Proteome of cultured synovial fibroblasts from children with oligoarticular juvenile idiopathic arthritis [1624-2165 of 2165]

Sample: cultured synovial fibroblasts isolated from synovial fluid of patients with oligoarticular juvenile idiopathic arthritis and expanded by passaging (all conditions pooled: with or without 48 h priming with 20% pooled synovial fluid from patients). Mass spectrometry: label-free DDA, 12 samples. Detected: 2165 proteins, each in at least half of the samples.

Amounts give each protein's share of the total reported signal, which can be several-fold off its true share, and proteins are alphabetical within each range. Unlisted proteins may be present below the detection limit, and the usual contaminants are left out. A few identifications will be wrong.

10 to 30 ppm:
{"symbol": "ACTR1A", "accession": "P61163"}
{"symbol": "ANAPC13", "accession": "Q9BS18"}
{"symbol": "ARPC2", "accession": "O15144"}
{"symbol": "ARPC4", "accession": "P59998"}
{"symbol": "ATF1", "accession": "P18846"}
{"symbol": "ATXN10", "accession": "Q9UBB4"}
{"symbol": "BAD", "accession": "Q92934"}
{"symbol": "BAG6", "accession": "P46379"}
{"symbol": "BLOC1S4", "accession": "Q9NUP1"}
{"symbol": "BLOC1S6", "accession": "Q9UL45"}
{"symbol": "CBR3", "accession": "O75828"}
{"symbol": "CCDC47", "accession": "Q96A33"}
{"symbol": "CCDC9B", "accession": "Q6ZUT6"}
{"symbol": "CCN1", "accession": "O00622"}
{"symbol": "CDC26", "accession": "Q8NHZ8"}
{"symbol": "CHTOP", "accession": "Q9Y3Y2"}
{"symbol": "CLPP", "accession": "Q16740"}
{"symbol": "COL14A1", "accession": "Q05707"}
{"symbol": "COL16A1", "accession": "Q07092"}
{"symbol": "CORO1A", "accession": "P31146"}
{"symbol": "CPQ", "accession": "Q9Y646"}
{"symbol": "CSTF2T", "accession": "Q9H0L4"}
{"symbol": "CTNNB1", "accession": "P35222"}
{"symbol": "CTSG", "accession": "P08311"}
{"symbol": "CUEDC1", "accession": "Q9NWM3"}
{"symbol": "DNAJB2", "accession": "P25686"}
{"symbol": "DNAJC1", "accession": "Q96KC8"}
{"symbol": "DNAJC5", "accession": "Q9H3Z4"}
{"symbol": "DNM1L", "accession": "O00429"}
{"symbol": "EIF1AX", "accession": "P47813"}
{"symbol": "EIF3E", "accession": "P60228"}
{"symbol": "EIF4E", "accession": "P06730"}
{"symbol": "EPDR1", "accession": "Q9UM22"}
{"symbol": "ERGIC1", "accession": "Q969X5"}
{"symbol": "EXOSC6", "accession": "Q5RKV6"}
{"symbol": "FAM114A2", "accession": "Q9NRY5"}
{"symbol": "FERMT2", "accession": "Q96AC1"}
{"symbol": "GALNS", "accession": "P34059"}
{"symbol": "GBP1", "accession": "P32455"}
{"symbol": "GID8", "accession": "Q9NWU2"}
{"symbol": "GLG1", "accession": "Q92896"}
{"symbol": "GLUD1", "accession": "P00367"}
{"symbol": "GOLGA1", "accession": "Q92805"}
{"symbol": "GPX7", "accession": "Q96SL4"}
{"symbol": "GRIPAP1", "accession": "Q4V328"}
{"symbol": "GSTM2", "accession": "P28161"}
{"symbol": "GTPBP4", "accession": "Q9BZE4"}
{"symbol": "HDDC2", "accession": "Q7Z4H3"}
{"symbol": "HOMER3", "accession": "Q9NSC5"}
{"symbol": "HSF1", "accession": "Q00613"}
{"symbol": "ISY1", "accession": "Q9ULR0"}
{"symbol": "KPNA2", "accession": "P52292"}
{"symbol": "KRT7", "accession": "P08729"}
{"symbol": "LARP4", "accession": "Q71RC2"}
{"symbol": "LYAR", "accession": "Q9NX58"}
{"symbol": "LYPLA2", "accession": "O95372"}
{"symbol": "MCM3", "accession": "P25205"}
{"symbol": "MDC1", "accession": "Q14676"}
{"symbol": "MIX23", "accession": "Q4VC31"}
{"symbol": "MRFAP1", "accession": "Q9Y605"}
{"symbol": "MRPL40", "accession": "Q9NQ50"}
{"symbol": "MRPL41", "accession": "Q8IXM3"}
{"symbol": "MRPL54", "accession": "Q6P161"}
{"symbol": "MTHFD2", "accession": "P13995"}
{"symbol": "MYO1C", "accession": "O00159"}
{"symbol": "MYO1E", "accession": "Q12965"}
{"symbol": "NDUFB10", "accession": "O96000"}
{"symbol": "NDUFS3", "accession": "O75489"}
{"symbol": "NIT1", "accession": "Q86X76"}
{"symbol": "NOL7", "accession": "Q9UMY1"}
{"symbol": "NRDC", "accession": "O43847"}
{"symbol": "NRP1", "accession": "O14786"}
{"symbol": "NSF", "accession": "P46459"}
{"symbol": "OAT", "accession": "P04181"}
{"symbol": "PCYT1A", "accession": "P49585"}
{"symbol": "PIR", "accession": "O00625"}
{"symbol": "PLD3", "accession": "Q8IV08"}
{"symbol": "PLOD1", "accession": "Q02809"}
{"symbol": "PPID", "accession": "Q08752"}
{"symbol": "PPP1CA", "accession": "P62136"}
{"symbol": "PPP4R3A", "accession": "Q6IN85"}
{"symbol": "PPP6R3", "accession": "Q5H9R7"}
{"symbol": "PSMD11", "accession": "O00231"}
{"symbol": "RAB5B", "accession": "P61020"}
{"symbol": "RALA", "accession": "P11233"}
{"symbol": "RARS1", "accession": "P54136"}
{"symbol": "RBM25", "accession": "P49756"}
{"symbol": "RNASET2", "accession": "O00584"}
{"symbol": "RPL27", "accession": "P61353"}
{"symbol": "RPL27A", "accession": "P46776"}
{"symbol": "RPL7", "accession": "P18124"}
{"symbol": "RPS16", "accession": "P62249"}
{"symbol": "RPS27L", "accession": "Q71UM5"}
{"symbol": "RPS6", "accession": "P62753"}
{"symbol": "RWDD4", "accession": "Q6NW29"}
{"symbol": "SCRIB", "accession": "Q14160"}
{"symbol": "SDE2", "accession": "Q6IQ49"}
{"symbol": "SEC23A", "accession": "Q15436"}
{"symbol": "SERPINB6", "accession": "P35237"}
{"symbol": "SLC1A4", "accession": "P43007"}
{"symbol": "SLC39A10", "accession": "Q9ULF5"}
{"symbol": "SMARCE1", "accession": "Q969G3"}
{"symbol": "SNW1", "accession": "Q13573"}
{"symbol": "SNX18", "accession": "Q96RF0"}
{"symbol": "SNX6", "accession": "Q9UNH7"}
{"symbol": "SPCS1", "accession": "Q9Y6A9"}
{"symbol": "SPCS2", "accession": "Q15005"}
{"symbol": "STX10", "accession": "O60499"}
{"symbol": "SYPL1", "accession": "Q16563"}
{"symbol": "TACC3", "accession": "Q9Y6A5"}
{"symbol": "TJAP1", "accession": "Q5JTD0"}
{"symbol": "TMEM106B", "accession": "Q9NUM4"}
{"symbol": "TNFAIP8L3", "accession": "Q5GJ75"}
{"symbol": "UBE2C", "accession": "O00762"}
{"symbol": "UQCRQ", "accession": "O14949"}
{"symbol": "VPS37C", "accession": "A5D8V6"}
{"symbol": "ZC3HAV1", "accession": "Q7Z2W4"}

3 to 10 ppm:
{"gene": "A1BG", "accession": "P04217"}
{"gene": "ABCC1", "accession": "P33527"}
{"gene": "ABI3BP", "accession": "Q7Z7G0"}
{"gene": "ACBD5", "accession": "Q5T8D3"}
{"gene": "ACO2", "accession": "Q99798"}
{"gene": "ACTL6A", "accession": "O96019"}
{"gene": "ADAM10", "accession": "O14672"}
{"gene": "ADI1", "accession": "Q9BV57"}
{"gene": "ADK", "accession": "P55263"}
{"gene": "ADO", "accession": "Q96SZ5"}
{"gene": "AFDN", "accession": "P55196"}
{"gene": "AHCTF1", "accession": "Q8WYP5"}
{"gene": "AKR1A1", "accession": "P14550"}
{"gene": "AKR1B1", "accession": "P15121"}
{"gene": "AKR1C1", "accession": "Q04828"}
{"gene": "AKR1C2", "accession": "P52895"}
{"gene": "AKR7A2", "accession": "O43488"}
{"gene": "ALKBH5", "accession": "Q6P6C2"}
{"gene": "AMPD2", "accession": "Q01433"}
{"gene": "ANXA3", "accession": "P12429"}
{"gene": "AP1B1", "accession": "Q10567"}
{"gene": "AP2A1", "accession": "O95782"}
{"gene": "APLP2", "accession": "Q06481"}
{"gene": "APOD", "accession": "P05090"}
{"gene": "APOL1", "accession": "O14791"}
{"gene": "APOO", "accession": "Q9BUR5"}
{"gene": "APP", "accession": "P05067"}
{"gene": "ARF5", "accession": "P84085"}
{"gene": "ARK2N", "accession": "Q96B23"}
{"gene": "ASCC2", "accession": "Q9H1I8"}
{"gene": "ATP1B1", "accession": "P05026"}
{"gene": "ATP2B1", "accession": "P20020"}
{"gene": "ATP6V1A", "accession": "P38606"}
{"gene": "BAG5", "accession": "Q9UL15"}
{"gene": "BCL7C", "accession": "Q8WUZ0"}
{"gene": "BET1L", "accession": "Q9NYM9"}
{"gene": "BLOC1S1", "accession": "P78537"}
{"gene": "BLOC1S3", "accession": "Q6QNY0"}
{"gene": "BLOC1S5", "accession": "Q8TDH9"}
{"gene": "BMS1", "accession": "Q14692"}
{"gene": "BNIP1", "accession": "Q12981"}
{"gene": "BNIP3", "accession": "Q12983"}
{"gene": "BOP1", "accession": "Q14137"}
{"gene": "BRD4", "accession": "O60885"}
{"gene": "C11orf54", "accession": "Q9H0W9"}
{"gene": "C4BPB", "accession": "P20851"}
{"gene": "CAMK2D", "accession": "Q13557"}
{"gene": "CARMIL1", "accession": "Q5VZK9"}
{"gene": "CBFB", "accession": "Q13951"}
{"gene": "CCDC97", "accession": "Q96F63"}
{"gene": "CEACAM8", "accession": "P31997"}
{"gene": "CETN3", "accession": "O15182"}
{"gene": "CISD1", "accession": "Q9NZ45"}
{"gene": "CKAP5", "accession": "Q14008"}
{"gene": "CLEC3B", "accession": "P05452"}
{"gene": "CLMP", "accession": "Q9H6B4"}
{"gene": "CNDP2", "accession": "Q96KP4"}
{"gene": "COA3", "accession": "Q9Y2R0"}
{"gene": "COL2A1", "accession": "P02458"}
{"gene": "COLGALT1", "accession": "Q8NBJ5"}
{"gene": "COMMD3", "accession": "Q9UBI1"}
{"gene": "COMMD9", "accession": "Q9P000"}
{"gene": "COMP", "accession": "P49747"}
{"gene": "COPS4", "accession": "Q9BT78"}
{"gene": "COPS7A", "accession": "Q9UBW8"}
{"gene": "CPD", "accession": "O75976"}
{"gene": "CPOX", "accession": "P36551"}
{"gene": "CPSF7", "accession": "Q8N684"}
{"gene": "CRIM1", "accession": "Q9NZV1"}
{"gene": "CRTC1", "accession": "Q6UUV9"}
{"gene": "CSDE1", "accession": "O75534"}
{"gene": "CYGB", "accession": "Q8WWM9"}
{"gene": "DARS1", "accession": "P14868"}
{"gene": "DDX27", "accession": "Q96GQ7"}
{"gene": "DDX5", "accession": "P17844"}
{"gene": "DHX15", "accession": "O43143"}
{"gene": "DHX9", "accession": "Q08211"}
{"gene": "DLG1", "accession": "Q12959"}
{"gene": "DNAJC2", "accession": "Q99543"}
{"gene": "DNAJC3", "accession": "Q13217"}
{"gene": "DNMT1", "accession": "P26358"}
{"gene": "DNPH1", "accession": "O43598"}
{"gene": "DSP", "accession": "P15924"}
{"gene": "DTD2", "accession": "Q96FN9"}
{"gene": "ECH1", "accession": "Q13011"}
{"gene": "ECI2", "accession": "O75521"}
{"gene": "EEF1E1", "accession": "O43324"}
{"gene": "EFL1", "accession": "Q7Z2Z2"}
{"gene": "EFTUD2", "accession": "Q15029"}
{"gene": "EIF2B4", "accession": "Q9UI10"}
{"gene": "EIF2S3", "accession": "P41091"}
{"gene": "EIF3L", "accession": "Q9Y262"}
{"gene": "EIF4A2", "accession": "Q14240"}
{"gene": "EIF4G3", "accession": "O43432"}
{"gene": "ENDOD1", "accession": "O94919"}
{"gene": "ENOPH1", "accession": "Q9UHY7"}
{"gene": "EPHX1", "accession": "P07099"}
{"gene": "ERLIN1", "accession": "O75477"}
{"gene": "EVA1B", "accession": "Q9NVM1"}
{"gene": "F10", "accession": "P00742"}
{"gene": "FBLIM1", "accession": "Q8WUP2"}
{"gene": "FCGR3A", "accession": "P08637"}
{"gene": "FDX2", "accession": "Q6P4F2"}
{"gene": "FLII", "accession": "Q13045"}
{"gene": "FNBP1", "accession": "Q96RU3"}
{"gene": "FOSL2", "accession": "P15408"}
{"gene": "FOXO3", "accession": "O43524"}
{"gene": "FTO", "accession": "Q9C0B1"}
{"gene": "GAP43", "accession": "P17677"}
{"gene": "GBE1", "accession": "Q04446"}
{"gene": "GFM1", "accession": "Q96RP9"}
{"gene": "GFPT1", "accession": "Q06210"}
{"gene": "GLB1", "accession": "P16278"}
{"gene": "GLIPR2", "accession": "Q9H4G4"}
{"gene": "GMFG", "accession": "O60234"}
{"gene": "GNAI2", "accession": "P04899"}
{"gene": "GNAS", "accession": "Q5JWF2"}
{"gene": "GOLGA5", "accession": "Q8TBA6"}
{"gene": "GPC4", "accession": "O75487"}
{"gene": "GSTM1", "accession": "P09488"}
{"gene": "GSTM3", "accession": "P21266"}
{"gene": "GTF2F2", "accession": "P13984"}
{"gene": "HAGH", "accession": "Q16775"}
{"gene": "HMGN5", "accession": "P82970"}
{"gene": "HSD17B10", "accession": "Q99714"}
{"gene": "HSP90AB4P", "accession": "Q58FF6"}
{"gene": "IAH1", "accession": "Q2TAA2"}
{"gene": "IFI16", "accession": "Q16666"}
{"gene": "IGFBP2", "accession": "P18065"}
{"gene": "ILF2", "accession": "Q12905"}
{"gene": "IMPDH1", "accession": "P20839"}
{"gene": "IPO4", "accession": "Q8TEX9"}
{"gene": "ITGB3", "accession": "P05106"}
{"gene": "ITGBL1", "accession": "O95965"}
{"gene": "ITPA", "accession": "Q9BY32"}
{"gene": "JUN", "accession": "P05412"}
{"gene": "KANK2", "accession": "Q63ZY3"}
{"gene": "KIF2A", "accession": "O00139"}
{"gene": "KLC2", "accession": "Q9H0B6"}
{"gene": "KRI1", "accession": "Q8N9T8"}
{"gene": "LARP4B", "accession": "Q92615"}
{"gene": "LARS1", "accession": "Q9P2J5"}
{"gene": "LCN2", "accession": "P80188"}
{"gene": "LCP1", "accession": "P13796"}
{"gene": "LENG1", "accession": "Q96BZ8"}
{"gene": "LLPH", "accession": "Q9BRT6"}
{"gene": "LMCD1", "accession": "Q9NZU5"}
{"gene": "LNPEP", "accession": "Q9UIQ6"}
{"gene": "LONP1", "accession": "P36776"}
{"gene": "LOX", "accession": "P28300"}
{"gene": "LRRC47", "accession": "Q8N1G4"}
{"gene": "LSP1", "accession": "P33241"}
{"gene": "LTA4H", "accession": "P09960"}
{"gene": "LTBP2", "accession": "Q14767"}
{"gene": "LUC7L", "accession": "Q9NQ29"}
{"gene": "LUM", "accession": "P51884"}
{"gene": "LXN", "accession": "Q9BS40"}
{"gene": "MACF1", "accession": "Q9UPN3"}
{"gene": "MAP1LC3A", "accession": "Q9H492"}
{"gene": "MAP7D3", "accession": "Q8IWC1"}
{"gene": "MAPK1", "accession": "P28482"}
{"gene": "MAPK3", "accession": "P27361"}
{"gene": "MAPRE3", "accession": "Q9UPY8"}
{"gene": "MAT2A", "accession": "P31153"}
{"gene": "MCAM", "accession": "P43121"}
{"gene": "MCEE", "accession": "Q96PE7"}
{"gene": "MCM2", "accession": "P49736"}
{"gene": "MCM6", "accession": "Q14566"}
{"gene": "MCTS1", "accession": "Q9ULC4"}
{"gene": "ME1", "accession": "P48163"}
{"gene": "METAP2", "accession": "P50579"}
{"gene": "MGMT", "accession": "P16455"}
{"gene": "MMP14", "accession": "P50281"}
{"gene": "MMP9", "accession": "P14780"}
{"gene": "MORF4L2", "accession": "Q15014"}
{"gene": "MPHOSPH10", "accession": "O00566"}
{"gene": "MPHOSPH8", "accession": "Q99549"}
{"gene": "MRPL11", "accession": "Q9Y3B7"}
{"gene": "MRPL43", "accession": "Q8N983"}
{"gene": "MRPS23", "accession": "Q9Y3D9"}
{"gene": "MRPS31", "accession": "Q92665"}
{"gene": "MRPS6", "accession": "P82932"}
{"gene": "MRTFA", "accession": "Q969V6"}
{"gene": "MTSS2", "accession": "Q765P7"}
{"gene": "MYPN", "accession": "Q86TC9"}
{"gene": "NAGA", "accession": "P17050"}
{"gene": "NAGK", "accession": "Q9UJ70"}
{"gene": "NAXE", "accession": "Q8NCW5"}
{"gene": "NCAPH", "accession": "Q15003"}
{"gene": "NDUFA3", "accession": "O95167"}
{"gene": "NDUFB4", "accession": "O95168"}
{"gene": "NDUFB8", "accession": "O95169"}
{"gene": "NECTIN2", "accession": "Q92692"}
{"gene": "NEU1", "accession": "Q99519"}
{"gene": "NFATC4", "accession": "Q14934"}
{"gene": "NHSL1", "accession": "Q5SYE7"}
{"gene": "NMD3", "accession": "Q96D46"}
{"gene": "NME2P1", "accession": "O60361"}
{"gene": "NOPCHAP1", "accession": "Q8N5I9"}
{"gene": "NUBP2", "accession": "Q9Y5Y2"}
{"gene": "NUDT1", "accession": "P36639"}
{"gene": "NUDT21", "accession": "O43809"}
{"gene": "NUMA1", "accession": "Q14980"}
{"gene": "NUMB", "accession": "P49757"}
{"gene": "NUP58", "accession": "Q9BVL2"}
{"gene": "NUP98", "accession": "P52948"}
{"gene": "OGDH", "accession": "Q02218"}
{"gene": "OTUB1", "accession": "Q96FW1"}
{"gene": "OTUD6B", "accession": "Q8N6M0"}
{"gene": "OXCT1", "accession": "P55809"}
{"gene": "PABPC4", "accession": "Q13310"}
{"gene": "PAFAH1B3", "accession": "Q15102"}
{"gene": "PAPOLA", "accession": "P51003"}
{"gene": "PCLAF", "accession": "Q15004"}
{"gene": "PDS5A", "accession": "Q29RF7"}
{"gene": "PDXK", "accession": "O00764"}
{"gene": "PGM2", "accession": "Q96G03"}
{"gene": "PHB2", "accession": "Q99623"}
{"gene": "PJA2", "accession": "O43164"}
{"gene": "PLCB3", "accession": "Q01970"}
{"gene": "PLIN2", "accession": "Q99541"}
{"gene": "POLDIP3", "accession": "Q9BY77"}
{"gene": "POLR2D", "accession": "O15514"}
{"gene": "POLR2E", "accession": "P19388"}
{"gene": "POLR2M", "accession": "P0CAP2"}
{"gene": "PPIL3", "accession": "Q9H2H8"}
{"gene": "PPP1R14A", "accession": "Q96A00"}
{"gene": "PPP1R7", "accession": "Q15435"}
{"gene": "PPP2R5D", "accession": "Q14738"}
{"gene": "PPP3CA", "accession": "Q08209"}
{"gene": "PPP6R1", "accession": "Q9UPN7"}
{"gene": "PPP6R2", "accession": "O75170"}
{"gene": "PPT1", "accession": "P50897"}
{"gene": "PRKCA", "accession": "P17252"}
{"gene": "PRKDC", "accession": "P78527"}
{"gene": "PRNP", "accession": "P04156"}
{"gene": "PRRX1", "accession": "P54821"}
{"gene": "PSMC5", "accession": "P62195"}
{"gene": "PSMD12", "accession": "O00232"}
{"gene": "PSPH", "accession": "P78330"}
{"gene": "PSRC1", "accession": "Q6PGN9"}
{"gene": "PTPN18", "accession": "Q99952"}
{"gene": "PTPRJ", "accession": "Q12913"}
{"gene": "PUM1", "accession": "Q14671"}
{"gene": "PYCR1", "accession": "P32322"}
{"gene": "Q6ZSR9", "accession": "Q6ZSR9"}
{"gene": "RAB32", "accession": "Q13637"}
{"gene": "RAB3B", "accession": "P20337"}
{"gene": "RAB8A", "accession": "P61006"}
{"gene": "RABL6", "accession": "Q3YEC7"}
{"gene": "RBM39", "accession": "Q14498"}
{"gene": "RBM42", "accession": "Q9BTD8"}
{"gene": "RDX", "accession": "P35241"}
{"gene": "RHOB", "accession": "P62745"}
{"gene": "RPL13A", "accession": "P40429"}
{"gene": "RPL15", "accession": "P61313"}
{"gene": "RPL18", "accession": "Q07020"}
{"gene": "RPS24", "accession": "P62847"}
{"gene": "RPS27", "accession": "P42677"}
{"gene": "RRM1", "accession": "P23921"}
{"gene": "RRP15", "accession": "Q9Y3B9"}
{"gene": "RRP1B", "accession": "Q14684"}
{"gene": "RSF1", "accession": "Q96T23"}
{"gene": "S100P", "accession": "P25815"}
{"gene": "SAE1", "accession": "Q9UBE0"}
{"gene": "SCAF1", "accession": "Q9H7N4"}
{"gene": "SCAMP2", "accession": "O15127"}
{"gene": "SCARF2", "accession": "Q96GP6"}
{"gene": "SDHA", "accession": "P31040"}
{"gene": "SEC11A", "accession": "P67812"}
{"gene": "SEPTIN7", "accession": "Q16181"}
{"gene": "SERPING1", "accession": "P05155"}
{"gene": "SF3B3", "accession": "Q15393"}
{"gene": "SH3GLB2", "accession": "Q9NR46"}
{"gene": "SHC1", "accession": "P29353"}
{"gene": "SIPA1L1", "accession": "O43166"}
{"gene": "SLC39A14", "accession": "Q15043"}
{"gene": "SLC7A5", "accession": "Q01650"}
{"gene": "SNAPIN", "accession": "O95295"}
{"gene": "SNRNP200", "accession": "O75643"}
{"gene": "SOAT1", "accession": "P35610"}
{"gene": "SPART", "accession": "Q8N0X7"}
{"gene": "SPC25", "accession": "Q9HBM1"}
{"gene": "SPDL1", "accession": "Q96EA4"}
{"gene": "SPR", "accession": "P35270"}
{"gene": "SQOR", "accession": "Q9Y6N5"}
{"gene": "SRGAP1", "accession": "Q7Z6B7"}
{"gene": "SRM", "accession": "P19623"}
{"gene": "SRSF4", "accession": "Q08170"}
{"gene": "SSNA1", "accession": "O43805"}
{"gene": "SSRP1", "accession": "Q08945"}
{"gene": "SUSD5", "accession": "O60279"}
{"gene": "SYNE1", "accession": "Q8NF91"}
{"gene": "SYNGR2", "accession": "O43760"}
{"gene": "TACC2", "accession": "O95359"}
{"gene": "THTPA", "accession": "Q9BU02"}
{"gene": "TIMM44", "accession": "O43615"}
{"gene": "TJP2", "accession": "Q9UDY2"}
{"gene": "TMED1", "accession": "Q13445"}
{"gene": "TMEM119", "accession": "Q4V9L6"}
{"gene": "TMEM30A", "accession": "Q9NV96"}
{"gene": "TMOD2", "accession": "Q9NZR1"}
{"gene": "TMUB1", "accession": "Q9BVT8"}
{"gene": "TOP2A", "accession": "P11388"}
{"gene": "TOP2B", "accession": "Q02880"}
{"gene": "TP53I3", "accession": "Q53FA7"}
{"gene": "TRA2A", "accession": "Q13595"}
{"gene": "TRIAP1", "accession": "O43715"}
{"gene": "TRIP12", "accession": "Q14669"}
{"gene": "TRMT112", "accession": "Q9UI30"}
{"gene": "TSPAN6", "accession": "O43657"}
{"gene": "TTC9", "accession": "Q92623"}
{"gene": "TUFT1", "accession": "Q9NNX1"}
{"gene": "TXLNG", "accession": "Q9NUQ3"}
{"gene": "TXN2", "accession": "Q99757"}
{"gene": "UACA", "accession": "Q9BZF9"}
{"gene": "UBA2", "accession": "Q9UBT2"}
{"gene": "UBAC1", "accession": "Q9BSL1"}
{"gene": "UBE2G1", "accession": "P62253"}
{"gene": "UBTD2", "accession": "Q8WUN7"}
{"gene": "UBTF", "accession": "P17480"}
{"gene": "UBXN7", "accession": "O94888"}
{"gene": "UCHL5", "accession": "Q9Y5K5"}
{"gene": "UGP2", "accession": "Q16851"}
{"gene": "UPF3B", "accession": "Q9BZI7"}
{"gene": "UQCR10", "accession": "Q9UDW1"}
{"gene": "UQCRC2", "accession": "P22695"}
{"gene": "USE1", "accession": "Q9NZ43"}
{"gene": "VAMP2", "accession": "P63027"}
{"gene": "VPS35", "accession": "Q96QK1"}
{"gene": "VPS37B", "accession": "Q9H9H4"}
{"gene": "WARS1", "accession": "P23381"}
{"gene": "WASHC2C", "accession": "Q9Y4E1"}
{"gene": "WIPF2", "accession": "Q8TF74"}
{"gene": "XPNPEP1", "accession": "Q9NQW7"}
{"gene": "YTHDF2", "accession": "Q9Y5A9"}
{"gene": "YTHDF3", "accession": "Q7Z739"}
{"gene": "ZC3H13", "accession": "Q5T200"}
{"gene": "ZDHHC5", "accession": "Q9C0B5"}
{"gene": "ZFR", "accession": "Q96KR1"}
{"gene": "ZWINT", "accession": "O95229"}

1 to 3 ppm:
{"symbol": "ADA", "protein_id": "P00813"}
{"symbol": "ADGRG3", "protein_id": "Q86Y34"}
{"symbol": "ADH1B", "protein_id": "P00325"}
{"symbol": "AIFM1", "protein_id": "O95831"}
{"symbol": "ALDH18A1", "protein_id": "P54886"}
{"symbol": "ARFGAP2", "protein_id": "Q8N6H7"}
{"symbol": "ARID1A", "protein_id": "O14497"}
{"symbol": "AZGP1", "protein_id": "P25311"}
{"symbol": "BCL9L", "protein_id": "Q86UU0"}
{"symbol": "BZW2", "protein_id": "Q9Y6E2"}
{"symbol": "CRYZ", "protein_id": "Q08257"}
{"symbol": "DLGAP5", "protein_id": "Q15398"}
{"symbol": "DNAJA2", "protein_id": "O60884"}
{"symbol": "DST", "protein_id": "Q03001"}
{"symbol": "ERGIC3", "protein_id": "Q9Y282"}
{"symbol": "ESYT2", "protein_id": "A0FGR8"}
{"symbol": "ETFDH", "protein_id": "Q16134"}
{"symbol": "FAM98B", "protein_id": "Q52LJ0"}
{"symbol": "FASN", "protein_id": "P49327"}
{"symbol": "GCA", "protein_id": "P28676"}
{"symbol": "GCC2", "protein_id": "Q8IWJ2"}
{"symbol": "GJA1", "protein_id": "P17302"}
{"symbol": "GPATCH8", "protein_id": "Q9UKJ3"}
{"symbol": "GPKOW", "protein_id": "Q92917"}
{"symbol": "GRHPR", "protein_id": "Q9UBQ7"}
{"symbol": "HCCS", "protein_id": "P53701"}
{"symbol": "HEXA", "protein_id": "P06865"}
{"symbol": "HSPA4L", "protein_id": "O95757"}
{"symbol": "ITGA6", "protein_id": "P23229"}
{"symbol": "LEMD3", "protein_id": "Q9Y2U8"}
{"symbol": "LSM14B", "protein_id": "Q9BX40"}
{"symbol": "LTBP1", "protein_id": "Q14766"}
{"symbol": "MAP2", "protein_id": "P11137"}
{"symbol": "ME2", "protein_id": "P23368"}
{"symbol": "MGAM", "protein_id": "O43451"}
{"symbol": "Mgu", "protein_id": "P10746"}
{"symbol": "NAT10", "protein_id": "Q9H0A0"}
{"symbol": "NCEH1", "protein_id": "Q6PIU2"}
{"symbol": "P3H3", "protein_id": "Q8IVL6"}
{"symbol": "PARP1", "protein_id": "P09874"}
{"symbol": "PARP4", "protein_id": "Q9UKK3"}
{"symbol": "PDGFRA", "protein_id": "P16234"}
{"symbol": "PDLIM3", "protein_id": "Q53GG5"}
{"symbol": "PELP1", "protein_id": "Q8IZL8"}
{"symbol": "PNMA2", "protein_id": "Q9UL42"}
{"symbol": "POGLUT3", "protein_id": "Q7Z4H8"}
{"symbol": "PPP1R8", "protein_id": "Q12972"}
{"symbol": "PRRC2B", "protein_id": "Q5JSZ5"}
{"symbol": "PTGFRN", "protein_id": "Q9P2B2"}
{"symbol": "PTPRCAP", "protein_id": "Q14761"}
{"symbol": "RAP2B", "protein_id": "P61225"}
{"symbol": "RAP2C", "protein_id": "Q9Y3L5"}
{"symbol": "RBBP4", "protein_id": "Q09028"}
{"symbol": "RBBP7", "protein_id": "Q16576"}
{"symbol": "RBMS2", "protein_id": "Q15434"}
{"symbol": "RETREG2", "protein_id": "Q8NC44"}
{"symbol": "RETREG3", "protein_id": "Q86VR2"}
{"symbol": "ROBO1", "protein_id": "Q9Y6N7"}
{"symbol": "RRP1", "protein_id": "P56182"}
{"symbol": "SCAF4", "protein_id": "O95104"}
{"symbol": "SERPINA3", "protein_id": "P01011"}
{"symbol": "SNX5", "protein_id": "Q9Y5X3"}
{"symbol": "SORBS3", "protein_id": "O60504"}
{"symbol": "SRP54", "protein_id": "P61011"}
{"symbol": "SRP68", "protein_id": "Q9UHB9"}
{"symbol": "STX6", "protein_id": "O43752"}
{"symbol": "SUCLA2", "protein_id": "Q9P2R7"}
{"symbol": "SUN2", "protein_id": "Q9UH99"}
{"symbol": "TANK", "protein_id": "Q92844"}
{"symbol": "TARS1", "protein_id": "P26639"}
{"symbol": "TMED4", "protein_id": "Q7Z7H5"}
{"symbol": "TMEM65", "protein_id": "Q6PI78"}
{"symbol": "TMX3", "protein_id": "Q96JJ7"}
{"symbol": "TNFRSF10D", "protein_id": "Q9UBN6"}
{"symbol": "TSEN15", "protein_id": "Q8WW01"}
{"symbol": "UBE2S", "protein_id": "Q16763"}
{"symbol": "UBE2T", "protein_id": "Q9NPD8"}
{"symbol": "WFS1", "protein_id": "O76024"}
{"symbol": "ZFAND5", "protein_id": "O76080"}
{"symbol": "ZFP91", "protein_id": "Q96JP5"}
{"symbol": "ZMPSTE24", "protein_id": "O75844"}

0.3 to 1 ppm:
{"gene_name": "IARS2", "accession": "Q9NSE4"}
{"gene_name": "NPR3", "accession": "P17342"}
{"gene_name": "PTPN11", "accession": "Q06124"}